## Canis lupus UBA2 (SUMO-activating enzyme subunit 2)

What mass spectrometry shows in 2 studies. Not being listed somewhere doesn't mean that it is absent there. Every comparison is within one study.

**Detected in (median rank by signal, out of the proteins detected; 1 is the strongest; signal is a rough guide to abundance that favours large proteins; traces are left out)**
- SI-6 cells (Canis lupus familiaris with Influenza A virus) [rank 400 of 1300 (1 study)]
- MDCK cells (Canis lupus familiaris with Influenza A virus) [rank 440 of 1300 (1 study)]
- endothelial colony-forming cells [rank 1200 of 7200 (1 study)]